At1g78150 (thale cress) hypothetical protein in Arabidopsis thaliana

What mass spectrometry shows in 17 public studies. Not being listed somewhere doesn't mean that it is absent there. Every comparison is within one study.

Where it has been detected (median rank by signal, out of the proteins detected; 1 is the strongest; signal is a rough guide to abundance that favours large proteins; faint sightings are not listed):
  leaf epidermis (Arabidopsis thaliana with Fusarium graminearum) | rank 1300 of 3600 (1 study)
  seedling | rank 1900 of 5000 (7 studies, 1000 to 2200)
  leaf epidermis | rank 1600 of 3700 (1 study)
  whole plant | rank 1900 of 4900 (3 studies, 1100 to 2500)
  leaf | rank 1500 of 3000 (3 studies, 1200 to 1700)
  mature pollen | rank 1900 of 3700 (1 study)

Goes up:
  seeds of Arabidopsis thaliana accession Cvi-0 | imbibed (48 h) vs after-ripened seeds, monosomal fraction | 2.4× (n=3)

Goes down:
  Arabidopsis thaliana plants | carbon starvation vs control with carbon, in atg5 knockout | 2.2× (n=4)
  Arabidopsis thaliana plants | carbon starvation vs control with carbon, in atg7 knockout | 1.8× (n=4)
  Arabidopsis thaliana plants | carbon starvation vs control with carbon, in atg8 nine-gene mutant | 1.9× (n=4)

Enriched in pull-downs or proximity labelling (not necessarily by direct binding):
  transgenic Arabidopsis thaliana seedlings expressing TurboID fusions, grown 16 days on 14N or 15N medium | BIN2-YFP-TurboID vs YFP-YFP-TurboID proximity labeling | 6.5× (n=2)